**Felis catus PPID, Peptidyl-prolyl cis-trans isomerase D [G3XEW7]**

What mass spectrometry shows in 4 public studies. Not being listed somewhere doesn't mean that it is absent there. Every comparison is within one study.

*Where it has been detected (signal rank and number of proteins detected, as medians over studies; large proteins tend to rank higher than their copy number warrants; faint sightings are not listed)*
* oocytes  no. 350 of 3200 (1 study)
* brain  no. 230 of 1300 (1 study)
* renal medulla  no. 520 of 2400 (1 study)
* renal cortex  no. 590 of 2600 (1 study)
* skeletal muscle  no. 940 of 2100 (1 study)